SODB, Superoxide dismutase [Fe] in Plasmodium falciparum [Q8IAY6]

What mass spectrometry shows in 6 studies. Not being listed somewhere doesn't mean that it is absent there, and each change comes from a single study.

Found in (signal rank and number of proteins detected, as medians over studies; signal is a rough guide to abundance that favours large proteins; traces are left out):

  stage V gametocytes	#89 of 2300 (1 study)
  cultured cells	#470 of 3800 (2 studies, 48 to 900)
  asexual blood stage (Plasmodium falciparum with Homo sapiens)	#650 of 5900 (1 study)
  gametocytes	#650 of 3300 (2 studies, 36 to 1300)

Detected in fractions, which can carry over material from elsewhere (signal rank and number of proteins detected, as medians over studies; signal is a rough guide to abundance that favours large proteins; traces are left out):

  gametocytes, 35-45% sucrose fraction	#200 of 1700 (1 study)
  gametocytes, 45-60% sucrose fraction	#200 of 1700 (1 study)
  gametocytes, 25-35% sucrose fraction	#380 of 1600 (1 study)

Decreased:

  GID1 knockout vs wild type [Plasmodium falciparum parasites in cultured human red blood cells, whole cell lysate]: 1.5-fold (n=5)